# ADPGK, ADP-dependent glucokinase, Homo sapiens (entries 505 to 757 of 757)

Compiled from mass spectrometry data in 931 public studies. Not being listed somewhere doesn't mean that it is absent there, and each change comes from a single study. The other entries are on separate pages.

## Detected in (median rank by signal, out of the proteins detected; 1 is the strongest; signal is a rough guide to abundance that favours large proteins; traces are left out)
• HCT116 cells — #3300 of 6100 (20 studies, middle half 2600 to 3700)
• HBEC3-KT cells — #2900 of 4600 (1 study)
• colon — #3200 of 5800 (2 studies, 2900 to 3600)
• frontal cortex — #2700 of 4100 (1 study)
• SKOV3-IP1 cells — #3400 of 6300 (1 study)
• MOLT-4 cells — #3300 of 6100 (1 study)
• EBC-1 cells — #3600 of 7100 (1 study)
• A375R cells — #3200 of 5600 (1 study)
• 143B cells — #2900 of 4500 (1 study)
• liver metastasis — #3600 of 7000 (1 study)
• SK-MEL-2 cells — #3500 of 6600 (1 study)
• iPSC-derived cortical neurons — #3200 of 5500 (2 studies, 2900 to 3500)
• thyroid gland — #2700 of 4000 (1 study)
• K029A cells — #3400 of 6300 (1 study)
• brain organoids (Homo sapiens with Oropouche virus) — #3100 of 5200 (1 study)
• UM-UC-3 cells — #3100 of 5200 (1 study)
• anterior lens capsule — #3200 of 5500 (1 study)
• stem cell-derived cardiomyocyte aggregates — #2800 of 4000 (1 study)
• skin-derived mast cells — #2800 of 4100 (1 study)
• nasal epithelium ALI culture (Homo sapiens with Severe acute respiratory syndrome coronavirus 2) — #2900 of 4300 (1 study)
• high-grade glioma — #3000 of 4600 (1 study)
• trophoblast stem cells — #3200 of 5200 (2 studies, 2900 to 3500)
• OV81.2 cells — #3800 of 7200 (1 study)
• pancreatic stroma — #3200 of 5300 (1 study)
• nasal epithelium ALI culture — #2900 of 4300 (1 study)
• KM12L4a cells — #3400 of 5600 (1 study)
• MIA PaCa-2 cells — #3400 of 5700 (6 studies, 2700 to 3600)
• MEG-01 cells — #3900 of 7400 (1 study)
• PSN1 cells — #4200 of 8900 (1 study)
• LNCaP AI cells — #3700 of 6700 (1 study)
• medulloblastoma — #4000 of 7700 (2 studies, 3600 to 4400)
• SK-N-BE(2) cells (Homo sapiens with Human alphaherpesvirus 3) — #3400 of 5600 (1 study)
• aortic smooth muscle cells — #3300 of 5300 (1 study)
• SK-N-BE(2)-C cells — #3100 of 4700 (1 study)
• oral squamous cell carcinoma — #3100 of 4600 (1 study)
• tumor — #3600 of 6200 (1 study)
• pancreas — #3600 of 6400 (2 studies, 3200 to 4100)
• hCMEC/D3 cells — #3400 of 5500 (2 studies, 2100 to 4700)
• synovial membrane — #3800 of 7000 (1 study)
• Merkel cell carcinoma xenograft tumor (Homo sapiens with Mus musculus) — #4700 of 11000 (1 study)
• 1BR3-hTERT cells — #3900 of 7400 (1 study)
• cortical organoids — #3100 of 4700 (2 studies, 2200 to 4100)
• Flp-In 293 cells — #4000 of 7700 (1 study)
• melanoma — #3900 of 7300 (3 studies, 2500 to 4400)
• MFM223 and MDA-MB-231 cells — #3800 of 6900 (1 study)
• Ishikawa cells — #3800 of 6800 (1 study)
• LGG275 astrocytoma cells — #3400 of 5300 (1 study)
• kidney cortex — #3600 of 6200 (1 study)
• iPSC-derived astrocytes (Homo sapiens with JC polyomavirus) — #4000 of 7600 (1 study)
• fibroblasts (Homo sapiens with Murine respirovirus) — #4000 of 7300 (1 study)
• testis — #3600 of 5700 (1 study)
• KM12 cells — #3900 of 6700 (1 study)
• embryonic stem cells — #4000 of 7200 (5 studies, 2900 to 4500)
• cerebral organoids — #4000 of 6800 (5 studies, 3000 to 4700)
• T-ALL cells — #4200 of 7500 (1 study)
• differentiated neural progenitor cells — #3700 of 5900 (1 study)
• pancreatic tumor — #4400 of 8200 (2 studies, 4000 to 4900)
• medulloblastoma tumor — #4400 of 8300 (1 study)
• OVCAR-8 cells — #3900 of 6300 (2 studies, 3800 to 3900)
• HPAC cells — #3800 of 6100 (1 study)
• dermal microvascular endothelial cells — #4000 of 6500 (1 study)
• low-grade serous ovarian carcinoma cell lines — #3700 of 5500 (1 study)
• BT-549 cells — #4300 of 7500 (1 study)
• HFFF2 cells — #4100 of 6700 (1 study)
• TIG-3 cells — #4100 of 6700 (1 study)
• iPSC-derived midbrain progenitor cells — #4100 of 6700 (1 study)
• MEL202 R625G-DEG cells — #4500 of 7900 (1 study)
• HEK293 Flp-In cells — #4700 of 8400 (1 study)
• NALM-6 cells — #4600 of 8100 (1 study)
• SW620 cells — #4200 of 6800 (3 studies, 3300 to 4200)
• colorectal adenoma — #4000 of 6300 (2 studies, 3600 to 4400)
• KBM-7 cells — #4500 of 7500 (1 study)
• stem cell-derived cerebral organoids — #3800 of 5600 (1 study)
• pleura — #3900 of 5500 (1 study)
• pancreatic neuroendocrine neoplasm — #4300 of 7000 (1 study)
• telencephalic organoids — #4000 of 5900 (1 study)
• luminal progenitor cells — #4000 of 5800 (1 study)
• left ventricle — #4300 of 6700 (2 studies, 3700 to 5000)
• OCI-Ly1 cells — #4700 of 7900 (1 study)
• pancreatic islets — #4500 of 6900 (1 study)
• HFFF-TERT fibroblasts — #4500 of 6900 (2 studies, 3800 to 5100)
• HFFF-TERT fibroblasts (Homo sapiens with Vaccinia virus) — #4500 of 6900 (2 studies, 4000 to 5000)
• white matter — #4500 of 6900 (1 study)
• thoracic aorta — #4500 of 6800 (1 study)
• embryoid bodies — #4700 of 7200 (1 study)
• fibroblasts (Homo sapiens with human cytomegalovirus) — #4500 of 6600 (1 study)
• iPSC-derived neuronal cells — #4800 of 7600 (1 study)
• MCF7 and T47D cells — #4800 of 7400 (1 study)
• renal proximal tubular epithelial cells (Homo sapiens with BK polyomavirus) — #5000 of 7500 (1 study)
• SW1463 cells — #5300 of 8600 (1 study)
• renal proximal tubular epithelial cells — #5000 of 7500 (1 study)
• urothelial cells (Homo sapiens with BK polyomavirus) — #5100 of 7500 (1 study)
• urothelial cells — #5200 of 7500 (1 study)

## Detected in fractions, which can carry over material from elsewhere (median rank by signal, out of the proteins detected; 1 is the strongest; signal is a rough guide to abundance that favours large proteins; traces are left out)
• P493-6 cells, membranes — #210 of 2700 (1 study)
• retinal pigment epithelium, mitochondria-enriched fraction — #270 of 4100 (1 study)
• SHEP21N cells, membranes — #300 of 3200 (1 study)
• pancreatic stellate cells, cell surface — #250 of 1800 (1 study)
• THP-1 macrophages, lipid droplets — #310 of 1600 (1 study)
• NB-EBC1 cells, plasma membrane — #610 of 5000 (1 study)
• lung adenocarcinoma cell lines, membranes — #420 of 2200 (1 study)
• NLF cells, plasma membrane — #730 of 4300 (1 study)
• myeloma plasma cells, cell surface — #500 of 2000 (1 study)
• A549 cells, late endosomes (Homo sapiens with Influenza A virus) — #960 of 7200 (1 study)
• lung, extracellular vesicles — #490 of 1800 (1 study)
• A549 cells, early endosomes (Homo sapiens with Influenza A virus) — #980 of 7400 (1 study)
• K562 cells, mitochondria — #640 of 3100 (1 study)
• SK-N-AS cells, plasma membrane — #770 of 4400 (1 study)
• N/TERT keratinocytes, cell surface — #620 of 2800 (1 study)
• MDA-MB-231 cells, membranes — #780 of 4300 (1 study)
• neuroblastoma xenograft, plasma membrane — #780 of 4300 (1 study)
• NGP cells, plasma membrane — #890 of 5500 (1 study)
• fibroblasts, mitochondria-enriched membranes — #690 of 3100 (1 study)
• metastatic melanoma tissue, extracellular vesicles — #1000 of 6000 (1 study)
• HEK293 cells, mitochondria — #1100 of 6900 (3 studies, 630 to 1600)
• ascites, extracellular vesicles — #770 of 2900 (1 study)
• fibroblasts, mitochondria — #680 of 2300 (1 study)
• HEK293T cells, REEP5-positive ER membrane vesicles — #910 of 3700 (1 study)
• rhabdomyosarcoma cells, membranes — #1000 of 4500 (1 study)
• umbilical vein endothelial cells, mitochondria — #820 of 2900 (1 study)
• HEK293T cells, mitochondria — #830 of 2900 (1 study)
• SH-SY5Y cells, plasma membrane — #1100 of 4600 (1 study)
• engineered vascular tissue, soluble extract — #1500 of 8100 (1 study)
• SK-N-BE(2)-C cells, plasma membrane — #1200 of 4900 (1 study)
• IMR-5 cells, plasma membrane — #1300 of 4500 (1 study)
• engineered vascular tissue, ECM-enriched extract (guanidine) — #1700 of 7800 (1 study)
• glioblastoma cells, mitochondria-associated membranes — #1800 of 7500 (1 study)
• IMR-90 cells, soluble fraction — #1800 of 7100 (1 study)

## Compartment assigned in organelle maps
• endoplasmic reticulum (UniProt gives secreted) — MRC-5 cells, fibroblasts, HFFF2 cells, U2OS cells, liver, HEK293 cells, SGBS adipocytes, THP-1 cells, CFBE41o- cells, A549 cells

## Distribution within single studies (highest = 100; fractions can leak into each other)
• hCMEC/D3 cells crude membranes 100, hCMEC/D3 cells plasma membrane 79, HBMEC/ciB cells crude membranes 51, HBMEC/ciB cells plasma membrane 31
• HCC1569 cells 100, MCF7 cells 60, BT-549 cells 59, HCC1187 cells 50, down to SK-BR-3 cells 36
• HT-29 cells 100, RKO cells 62, induced pluripotent stem cells 48
• HL-60 cells 100, ML-2 cells 94, THP-1 cells 74, MM1 cells 67, down to HEL92.1.7 cells 16
• SK-MEL-3 cells 100, RPMI-7951 cells 80, G-361 cells 55, SH-4 cells 50, down to SK-MEL-1 cells 37
• Kasumi-10 cells 100, TALL-104 cells 75, MHH-CALL-2 cells 71, TMD5 cells 69, down to MOLT-14 cells 38
• SU.86.86 cells 100, TT cells 35, COR-L24 cells 28, KYSE-270 cells 27
• stromal vascular fraction 100, white adipose tissue 77, adipocytes 35
• HuH-6 cells 100, SNU-182 cells 89, PLC/PRF/5 cells 87, HepG2 cells 71, down to PH5CH hepatocytes 25
• LPS141 cells 100, SK-MEL-2 cells 65, A431 cells 55, NCI-H1975 cells 54, down to NCI-H2030 cells 22
• PANC-1 cells 100, AsPC-1 cells 82, Panc 10.05 cells 58, SW1990 cells 50, down to HPAC cells 37
• Huh-6 cells 100, SNU-182 cells 89, PLC/PRF/5 cells 87, HepG2 cells 71, down to PH5CH-LTm cells 8
• A2780 cells 100, NIH:OVCAR-3 cells 74, IGROV1 cells 47, CaOV3 cells 47, down to OVSAHO cells 15
• fractions of HEK293T cells: REEP5-positive ER membrane vesicles 100, microsomes 16, whole 8
• fractions of HEK293T cells: SEC61b-positive ER membrane vesicles 100, microsomes 27, whole 17
• fractions of MDA-MB-231 cells: motile vesicles 100, blebbisomes 56, large extracellular vesicles 55, small extracellular vesicles 3

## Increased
• osteogenic induction for 14 days vs growth medium (day 0), mock control cells — human ASC/TERT1 adipose-derived mesenchymal stem cells carrying an empty vector — 1.6-fold (n=3)
• adipogenic differentiation (14 days) vs undifferentiated — human bone marrow-derived mesenchymal stromal cells expanded in culture — 2.1-fold (n=5)
• development group (neonates and infants) vs children and adults — brain microvessels isolated from post-mortem human cortex — 2-fold (n=10)
• colon tumour vs non-tumour mucosa — extracellular vesicles isolated from the interstitium of human colon tissue — 1.9-fold (n=10)
• Torin plus ATR inhibitor vs Torin alone — cultured human cells (FamC set) — 1.4-fold (n=4)
• rosiglitazone vs solvent control — adipocytes differentiated in culture from stromal vascular fraction cells of human subcutaneous adipose tissue — 1.5-fold (n=7)
• HSV-1 infection 48 h vs 0 h — human gingival fibroblasts cultured in vitro — 1.6-fold (n=3)
• HSV-1 infection 72 h vs 0 h — human gingival fibroblasts cultured in vitro — 1.8-fold (n=3)
• differentiated glioma cells vs glioma stem-like cells — conditioned medium of patient-derived human glioblastoma cell lines MGG4, MGG6 and MGG8 — quantified only in differentiated cells (n=3)
• chronic heat stress 39 °C for 4 days vs 37 °C, wild type — human HEK293T cells — 1.6-fold (n=3)
• HCMV infection (72 h) vs mock, in wild-type cells — human HFF-1 foreskin fibroblasts — 1.7-fold (n=4)
• HCMV infection (48 h) vs mock, in ZAP knockout cells — human HFF-1 foreskin fibroblasts — 1.6-fold (n=4)
• HCMV infection (72 h) vs mock, in ZAP knockout cells — human HFF-1 foreskin fibroblasts — 1.7-fold (n=4)
• RSL3 vs vehicle (DMSO) — human HT-1080 fibrosarcoma cells — 1.4-fold (n=3)
• replicative senescent vs proliferative, both ATP-supplemented — NP-40-insoluble fraction of human IMR90 lung fibroblasts — 1.5-fold (n=4)
• induced hepatocytes vs iPSCs, both control — induced hepatocytes differentiated from human iPSCs in culture vs human induced pluripotent stem cells — 1.7-fold (n=5)
• ATG12 knockout vs wild type — human H9 embryonic stem cell-derived induced neurons at day 20 of differentiation — 1.5-fold (n=4)
• iPSC-derived endothelial cells (day 21) vs undifferentiated iPSCs — human iPSC-derived endothelial cells vs human induced pluripotent stem cells — 2.3-fold (n=3)
• day 4 of differentiation vs day 0 iPSCs — human Ff-I01 iPSCs differentiated into hepatocyte-like cells in 2D culture — 2.2-fold (n=2)
• day 7 of differentiation vs day 0 iPSCs — human Ff-I01 iPSCs differentiated into hepatocyte-like cells in 2D culture — 3.9-fold (n=3)
• day 9 of differentiation vs day 0 iPSCs — human Ff-I01 iPSCs differentiated into hepatocyte-like cells in 2D culture — 3.5-fold (n=3)
• day 11 of differentiation vs day 0 iPSCs — human Ff-I01 iPSCs differentiated into hepatocyte-like cells in 2D culture — 3.1-fold (n=3); this study has 3 more such comparisons
• lymphocyte-rich hepatocellular carcinoma vs adjacent normal tissue — formalin-fixed paraffin-embedded liver tissue from patients with hepatocellular carcinoma — 1.5-fold (n=13)
• hepatocellular carcinoma tumor vs adjacent non-tumorous liver — immune cell-depleted cell pellets (tumor, hepatocyte and stromal cells) from liver tissue of patients with hepatocellular carcinoma — 1.9-fold (n=29)
• 10 nM R1881 vs ethanol vehicle — human LNCaP cells grown in charcoal-stripped serum medium — 2-fold (n=3)
• compound T (48 h) vs DMSO — human LNCaP cells — 1.5-fold (n=3)
• palbociclib (7 days) vs DMSO, serum-free medium for the last 24 h — human MDA-MB-231 breast cancer cells — 1.4-fold (n=3)
• formalin-fixed paraffin-embedded vs fresh frozen preservation — WHO grade I meningioma tumour tissue from patients — 1.6-fold (n=8)
• E14 (1 µM, 18 h) vs DMSO — human MM.1S multiple myeloma cells — 2-fold (n=4)
• interleukin-4 (M2a polarisation) vs M-CSF-only control — surface proteins of human monocyte-derived macrophages differentiated in culture from CD14+ blood monocytes — 1.7-fold (n=2)
• doxycycline-induced CDS2 knockout vs DMSO vehicle — human OMM2.5 uveal melanoma cells expressing Cas9 with a doxycycline-inducible CDS2 sgRNA — 1.4-fold (n=3)
• pancreatoblastoma vs normal — formalin-fixed paraffin-embedded pancreas tissue from people — 1.7-fold (n=9)
• pancreatic ductal adenocarcinoma vs normal — formalin-fixed paraffin-embedded pancreas tissue from people — 2-fold (n=9)
• retinoic acid in 10% FBS for 6 days vs undifferentiated — human SH-SY5Y neuroblastoma cells — 1.7-fold (n=3)
• retinoic acid then retinoic acid plus TPA in 10% FBS for 6 days vs undifferentiated — human SH-SY5Y neuroblastoma cells — 1.8-fold (n=3)
• retinoic acid then retinoic acid plus TPA in 3% FBS for 6 days vs undifferentiated — human SH-SY5Y neuroblastoma cells — 1.5-fold (n=3)
• PMA-differentiated M0 macrophages vs undifferentiated THP-1 monocytes — PMA-differentiated human THP-1 macrophages vs human THP-1 cells — 2.2-fold (n=3)
• etoposide-resistant WERI-ETOR vs parental WERI-RB1 — human WERI-RB1 retinoblastoma cells — 1.9-fold (n=5)

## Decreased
• 22Rv1 prostate cancer cells vs benign RWPE-1 cells, both in MEM — human 22Rv1 prostate cancer cells vs human RWPE-1 benign prostate epithelial cells — 1.6-fold (n=3)
• EBV infection (2 days) vs uninfected — primary B cells isolated from human peripheral blood and cultured — 1.3-fold (n=3)
• EBV infection (4 days) vs uninfected — primary B cells isolated from human peripheral blood and cultured — 2.8-fold (n=3)
• EBV infection (7 days) vs uninfected — primary B cells isolated from human peripheral blood and cultured — 2.9-fold (n=3)
• EBV infection (14 days) vs uninfected — primary B cells isolated from human peripheral blood and cultured — 2.8-fold (n=3)
• EBV infection (28 days) vs uninfected — primary B cells isolated from human peripheral blood and cultured — 2.4-fold (n=3)
• day 70 vs day 0 of differentiation — human cerebral organoids derived from stem cells — 1.5-fold (n=4)
• day 120 vs day 0 of differentiation — human cerebral organoids derived from stem cells — 1.7-fold (n=4)
• cortical organoids (IDMA medium) vs undifferentiated iPSCs — 10-week cortical organoids differentiated from human induced pluripotent stem cells vs human induced pluripotent stem cells (UCLiOO017-A-1 line) — 2-fold (n=3)
• Torin vs DMSO — cultured human cells (FamC set) — 1.3-fold (n=4)
• 25 µM mitragynine (24 h) vs DMSO vehicle — human HT-29 colorectal adenocarcinoma cells — 2.1-fold (n=5)
• 50 µM mitragynine (24 h) vs DMSO vehicle — human HT-29 colorectal adenocarcinoma cells — 1.7-fold (n=5)
• PHLDA1 silencing vs control shRNA — human IMR-32 neuroblastoma cells stably transduced with shRNA lentivirus — 1.7-fold (n=5)
• FAM134C-GFP rescue vs double knockout without rescue — human H9 embryonic stem cell-derived induced neurons at day 12 of differentiation — 1.3-fold (n=3)
• iPSC 201B7 vs parental dermal fibroblasts — human induced pluripotent stem cells 201B7 vs human dermal fibroblasts HDF1388 in culture — 3.6-fold (n=3)
• day 60 vs day 5 of maturation, wild type — human iPSC-derived cardiomyocytes — 4-fold (n=3)
• apical-out suspension culture vs Matrigel culture, both in differentiation medium for 6 days — human jejunal enteroids derived from adult stem cells — 1.8-fold (n=4)
• differentiation day 3 (72 h) vs proliferating myoblasts (day -1) — immortalized human KM155C25 skeletal muscle satellite cells — 1.3-fold (n=3)
• differentiation day 4 (96 h) vs proliferating myoblasts (day -1) — immortalized human KM155C25 skeletal muscle satellite cells — 1.3-fold (n=3)
• CL1-5 cell line vs CL1-0 cell line — membrane proteins from human lung adenocarcinoma cell lines — 2-fold (n=3)
• TA shRNA knockdown vs wild type (10 days) — human MKL-1 Merkel cell carcinoma cells — 1.5-fold (n=3)
• M2c (M-CSF, then IL-10) vs M1 (GM-CSF, then LPS and IFN-γ) — primary human monocyte-derived macrophages differentiated in vitro from blood CD14+ monocytes — 2.2-fold (n=4)
• day 10 vs day 1 of differentiation, without IGF1 — primary human myotubes differentiated in culture from skeletal muscle myoblasts in serum-free medium — 1.8-fold (n=4)
• day 10 vs day 1 of differentiation, with IGF1 — primary human myotubes differentiated in culture from skeletal muscle myoblasts in serum-free medium — 2.2-fold (n=4)
• KANSL2 overexpression vs empty-vector control — human NCI-H929 multiple myeloma cells — 1.4-fold (n=4)
• castration-resistant LNCaP-AI vs hormone-naive LNCaP tumours — orthotopic tumours from human LNCaP prostate cancer cells grown in the prostate of male nude mice — 3.4-fold (n=3)
• 48 h after enzymatic dissociation vs undissociated monolayer — human induced pluripotent stem cell-derived retinal pigment epithelium monolayers — 1.3-fold (n=3)
• temozolomide for 6 days vs untreated — human U251 glioblastoma cells under continuous temozolomide treatment — 2-fold (n=5)
• 32 °C vs 37 °C in non-silencing control cells — human U-2 OS osteosarcoma cells — 1.7-fold (n=4)

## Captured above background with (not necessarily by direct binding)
• FLAG-SPSB1 pull-down vs empty vector pull-down — anti-FLAG pull-downs from human 293FT cells — 6.2-fold (n=4)
• HA-SARS-CoV-2 NSP6 pull-down vs control pull-down — anti-HA pull-downs from human A549 cells expressing HA-tagged viral proteins — quantified only in SARS2 NSP6 (n=4)
• calnexin-HA pull-down vs untagged-cell pull-down, mock-infected — anti-HA pull-downs of ER-enriched post-mitochondrial fractions from human A549 cells — 6.5-fold (n=6)
• 3xFLAG-AMBRA1 pull-down vs 3xFLAG alone, both with pevonedistat — anti-FLAG pull-downs from human CHLA-266 atypical teratoid rhabdoid tumor cells — 2.2-fold (n=5)
• RP11-433J24.5 microprotein pull-down vs FLAG control — anti-FLAG pull-downs from human cells expressing FLAG-tagged constructs — quantified only in RP11-433J24.5 bait (n=3)
• TXNDC15-GFP pull-down vs control IP — GFP pull-downs from human cultured epithelial cells — quantified only in TXNDC15-GFP IP (n=2)
• x-alk-IAA probe with UV vs DMSO vehicle — neutravidin pull-downs of clicked probe-labeled proteins from human epithelial cancer cells — quantified only in x-alk-IAA UV (n=4)
• x-alk-IAA probe with UV vs without UV — neutravidin pull-downs of clicked probe-labeled proteins from human epithelial cancer cells — quantified only in x-alk-IAA UV (n=4)
• x-alk-TA probe with UV vs without UV — neutravidin pull-downs of clicked probe-labeled proteins from human epithelial cancer cells — 6.3-fold (n=4)
• FAM134B BiCAP pull-down vs control vector pull-down, both with Torin 1 — anti-GFP BiCAP pull-downs from human HEK293T cells co-expressing V1 and V2 constructs — quantified only in FAM134B Torin (n=3)
• GPER1-APEX2 proximity labelling vs APEX2-NES control — streptavidin pull-downs of biotinylated proteins from human HEK293T cells transiently expressing APEX2 fusion proteins — 8.4-fold (n=3)
• GPER1-APEX2 with estradiol vs APEX2-NES control — streptavidin pull-downs of biotinylated proteins from human HEK293T cells transiently expressing APEX2 fusion proteins — 8.2-fold (n=3)
• ER-tag anti-HA IP vs control-tag IP — human HEK293T cells expressing EMC3-mScarlet epitope-tag constructs — 89-fold (n=3)
• WEL028 (1 µM, 48 h) probe pull-down vs DMSO vehicle, FES S700C knock-in — WEL028 probe streptavidin pull-downs from human HL-60 cells differentiated towards macrophages with PMA (16 nM, 48 h) — quantified only in S700C WEL028 (n=3)
• MFN2 pull-down vs IgG control pull-down, in wild-type cells — anti-MFN2 immunoprecipitations from human MShef11 embryonic stem cells vs anti-IgG control immunoprecipitations from human MShef11 embryonic stem cells — 2.5-fold (n=3)
• ZDHHC20(Y181G) vs wild-type ZDHHC20, both labelled with 18-Bz probe — probe-labelled, click-enriched proteins from human PANC-1 cells overexpressing ZDHHC20 — quantified only in Y181G mutant (n=4)
• probe 1 vs Navtemadlin alone without probe — streptavidin-enriched proteins from human SJSA-1 cells photo-crosslinked with clickable probes — quantified only in Probe 1 (n=4)
• probe 2 vs Navtemadlin alone without probe — streptavidin-enriched proteins from human SJSA-1 cells photo-crosslinked with clickable probes — quantified only in Probe 2 (n=4)
• OB-b3 probe (1 µM) vs null probe (20 µM) — biotin-azide Neutravidin pull-downs of photo-crosslinked probe-labelled proteins from human SJSA-1 cells — 4.1-fold (n=4)
• PP-2 probe (5 µM) vs null probe (20 µM) — biotin-azide Neutravidin pull-downs of photo-crosslinked probe-labelled proteins from human SJSA-1 cells — 3-fold (n=4)
• OB-b3 probe vs parent compound OB-b alone — streptavidin-type (NeutrAvidin) enrichment of probe-labelled proteins from human SJSA-1 cells — quantified only in probe (n=4)
• probe PP-2 vs parent compound without probe — biotin-neutravidin enrichments of photo-crosslinked, clicked proteins from human SJSA-1 osteosarcoma cells — 2.6-fold (n=4)

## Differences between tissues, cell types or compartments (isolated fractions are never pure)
• embryonal carcinoma cells vs foreskin fibroblasts — Homo sapiens — 2.5-fold lower (n=3)
• primary adipocytes vs stromal vascular fraction — Homo sapiens — 2.9-fold lower (n=7)
• cancer-associated fibroblasts vs cancer cell lines — Homo sapiens — 2.4-fold higher (n=3)
• membrane/organelle fraction vs cytosol, resting cells — Homo sapiens CD4+ T cells — 4.1-fold higher (n=3)
• isolated cerebral vessels vs bulk cortical tissue — cortical brain tissue of healthy adult humans — 4.5-fold higher (n=4)
• embryonic stem cells vs foreskin fibroblasts — Homo sapiens — 4.7-fold lower (n=3)
• plasma membrane vs crude membrane in HBMEC/ciB cells — Homo sapiens HBMEC/ciB cells — 1.7-fold lower (n=3)
• HBMEC/ciB vs hCMEC/D3 plasma membrane — Homo sapiens plasma membrane — 2.5-fold lower (n=3)
• microsomes vs cell lysate — human HEK293T cells expressing cleavable epitope-tagged REEP5 — 1.9-fold higher (n=3)
• microsomes vs cell lysate — human HEK293T cells expressing cleavable epitope-tagged SEC61b — 1.5-fold higher (n=3)
• HepG2 cells vs PH5CH hepatocytes — Homo sapiens — 2.8-fold higher (n=3)
• HT-29 cells vs iPSCs — Homo sapiens — 2.1-fold higher (n=3)
• KURAMOCHI vs OVSAHO cells — Homo sapiens — 1.7-fold higher (n=6)
• KURAMOCHI vs NIHOVCAR3 cells — Homo sapiens — 3-fold lower (n=6)
• KURAMOCHI vs CAOV3 cells — Homo sapiens — 1.6-fold lower (n=6)
• MoVes vs small EVs — extracellular vesicles from human MDA-MB-231 breast cancer cells — 32-fold higher (n=3)
• islets vs exocrine tissue, non-pregnant — Homo sapiens — 1.8-fold lower (n=6)
• SCC-25 cells vs HSC-6 cells — Homo sapiens — 2-fold higher (n=3)
• skull vs pelvis — Homo sapiens — 1.5-fold lower (n=15)
• visceral vs subcutaneous adipose tissue — Homo sapiens — 1.7-fold lower (n=32)